## folA (Dihydrofolate reductase), Pseudomonas putida

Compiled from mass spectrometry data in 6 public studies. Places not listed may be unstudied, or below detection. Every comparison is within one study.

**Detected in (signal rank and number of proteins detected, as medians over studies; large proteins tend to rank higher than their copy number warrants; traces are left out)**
cultured cells: rank 1400 of 2300 (4 studies, 1300 to 1700)

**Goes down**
Pseudomonas putida KT2440 wild-type strain cultures | glucose with acetate vs glucose alone | 4.7-fold (n=3)
Pseudomonas putida KT2440 CRISPRi strains engineered for isoprenol production | CRISPRi PP_0812+PP_0813 vs control strain | 2.6-fold (n=3)

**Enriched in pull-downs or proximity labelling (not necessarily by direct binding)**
Pseudomonas putida KT2440 cells labeled in situ and enriched on streptavidin | PQQ2 probe vs native PQQ | quantified only in PQQ2 probe (n=4)